Title: Gallus gallus GRIPAP1 (Uncharacterized protein) [A0A3Q2UAF1]

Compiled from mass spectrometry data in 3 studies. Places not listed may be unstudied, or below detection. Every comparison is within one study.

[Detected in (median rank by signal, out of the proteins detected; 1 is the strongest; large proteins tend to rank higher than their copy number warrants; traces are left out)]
  chondrogenic micromass culture  rank 2300 of 5900 (1 study)
  bursa of Fabricius (Gallus gallus with Reticuloendotheliosis virus)  rank 3200 of 5600 (1 study)

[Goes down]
  day 6 vs day 1 of chondrogenic culture, in chondrogenic micromass cultures from chicken embryonic limb bud chondroprogenitor cells: 5.3-fold (n=3)

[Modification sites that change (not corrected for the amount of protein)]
  S565 phosphorylation (A0A3Q2UAF1): 4 h incubation at 37.8 °C vs diapause, in chicken embryos (blastoderm): 1.4-fold lower (n=3)
  S592+S594+S596 phosphorylation (A0A3Q2UAF1): cold storage at 16 °C for 1 day vs fresh, in chicken embryos (blastoderm): 1.5-fold higher (n=3)
  S592+S594+S596 phosphorylation (A0A3Q2UAF1): diapause (cold storage at 16 °C for about a week) vs fresh, in chicken embryos (blastoderm): 1.4-fold higher (n=3)